PA4705 – Haem-binding uptake Tiki superfamily ChaN domain-containing protein in Pseudomonas aeruginosa

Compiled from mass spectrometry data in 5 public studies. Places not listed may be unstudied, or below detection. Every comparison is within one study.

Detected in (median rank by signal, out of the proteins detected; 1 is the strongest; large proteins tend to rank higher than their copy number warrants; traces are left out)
- cultured cells: no. 2300 of 3800 (4 studies, 2000 to 2400)
- cultured cells (Pseudomonas aeruginosa with Pseudomonas phage WCHPA-P1): no. 2200 of 3400 (1 study)

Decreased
- hydrogen peroxide (2 h) vs untreated 2 h control, in Pseudomonas aeruginosa clinical isolate LESB58 grown in cation-adjusted Mueller-Hinton broth: 3.7× (n=4)
- 10 µM D3 vs DMSO, in Pseudomonas aeruginosa PAO1 cells: 1.7× (n=4)